**Solute carrier family 22 member 22 (Slc22a22), Rattus norvegicus**

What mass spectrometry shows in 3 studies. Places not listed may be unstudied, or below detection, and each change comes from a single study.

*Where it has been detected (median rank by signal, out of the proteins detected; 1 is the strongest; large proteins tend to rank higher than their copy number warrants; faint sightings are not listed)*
• kidney: #3000 of 7600 (2 studies, 2900 to 3200)
• kidney tubules: #3300 of 5900 (1 study)
• glomerulus: #3600 of 6200 (1 study)